== SMCHD1 – Structural maintenance of chromosomes flexible hinge domain containing 1, Chlorocebus sabaeus [A0A0D9RYE5] ==

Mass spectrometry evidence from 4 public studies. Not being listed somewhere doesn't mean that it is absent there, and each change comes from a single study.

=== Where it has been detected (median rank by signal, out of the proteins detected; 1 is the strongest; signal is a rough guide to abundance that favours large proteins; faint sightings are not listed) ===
- COS-7 cells [no. 990 of 7900 (1 study)]
- Vero E6 cells [no. 860 of 5100 (2 studies, 710 to 1000)]
- Vero E6 cells (Chlorocebus sabaeus with Severe acute respiratory syndrome coronavirus 2) [no. 970 of 4400 (3 studies, 590 to 1100)]